Title: Streptomyces coelicolor SCO3089 – ABC transporter ATP-binding protein

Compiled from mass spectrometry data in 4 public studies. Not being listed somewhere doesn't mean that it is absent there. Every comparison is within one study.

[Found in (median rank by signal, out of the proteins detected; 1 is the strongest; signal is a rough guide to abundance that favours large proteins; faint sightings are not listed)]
cultured cells | no. 700 of 1900 (2 studies, 650 to 740)

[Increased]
strain 2H1I vs wild type — Streptomyces coelicolor colonies grown on SFM agar — 2.8x (n=3)
strain 9H1A vs wild type — Streptomyces coelicolor colonies grown on SFM agar — 2.7x (n=3)
tetracycline (0.25 µg/ml, 2 h) vs untreated, in wild type — 70S ribosome fractions from wild-type Streptomyces coelicolor A3(2) cells — 1.6x (n=4)

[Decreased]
65 h vs 33 h after inoculation (after vs before phosphate depletion) — mycelium of Streptomyces coelicolor M1152 from batch fermentations — 2.2x (n=3)
wblC deletion vs wild type, both treated with tetracycline — 70S ribosome fractions from Streptomyces coelicolor A3(2) wblC deletion mutant cells vs 70S ribosome fractions from wild-type Streptomyces coelicolor A3(2) cells — 2.4x (n=4)